== RPAP3 RNA polymerase II associated protein 3 in Bos taurus ==

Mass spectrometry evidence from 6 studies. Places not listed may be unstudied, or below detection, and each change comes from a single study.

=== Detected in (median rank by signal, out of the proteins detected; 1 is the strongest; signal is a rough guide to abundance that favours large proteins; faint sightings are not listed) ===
testis; no. 1400 of 4400 (1 study)
MDBK cells; no. 1300 of 3100 (1 study)
MDBK cells (Bos taurus with Caprine alphaherpesvirus 1); no. 1300 of 3100 (1 study)
arcuate nucleus; no. 1700 of 4300 (1 study)
blastocyst; no. 1300 of 2000 (1 study)

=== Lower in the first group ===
conventional differentiation medium vs undifferentiated myoblasts in myoblast medium [primary bovine myoblast lines derived from skeletal muscle and expanded in culture]: 1.5-fold (n=2)

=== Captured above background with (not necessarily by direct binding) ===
anti-alpha4s pull-down vs OX8 control antibody pull-down [immunoprecipitates from bovine testis]: 4.4-fold (n=4)